Title: Schizosaccharomyces pombe srp1 (Pre-mRNA-splicing factor srp1)

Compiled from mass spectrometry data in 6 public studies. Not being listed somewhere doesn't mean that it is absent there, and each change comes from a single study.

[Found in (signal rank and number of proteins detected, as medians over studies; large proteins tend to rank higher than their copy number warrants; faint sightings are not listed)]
cultured cells; rank 750 of 2400 (4 studies, 250 to 1300)

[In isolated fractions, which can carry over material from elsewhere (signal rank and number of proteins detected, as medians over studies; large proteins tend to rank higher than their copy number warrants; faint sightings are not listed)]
cultured cells, culture medium; rank 820 of 2800 (1 study)

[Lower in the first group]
phosphate-free medium for 8 h vs before starvation — Schizosaccharomyces pombe whole-cell lysates — 1.3-fold
phosphate-free medium for 12 h vs before starvation — Schizosaccharomyces pombe whole-cell lysates — 1.4-fold